**DDX1, DEAD-box helicase 1, Chlorocebus sabaeus**

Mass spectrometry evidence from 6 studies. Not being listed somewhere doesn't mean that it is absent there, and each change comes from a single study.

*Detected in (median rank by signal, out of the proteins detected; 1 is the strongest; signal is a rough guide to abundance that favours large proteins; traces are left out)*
  Vero E6 cells (Chlorocebus sabaeus with Severe acute respiratory syndrome coronavirus 2)  #390 of 4300 (5 studies, 270 to 850)
  COS-7 cells  #560 of 7900 (1 study)
  Vero E6 cells  #620 of 5100 (2 studies, 320 to 920)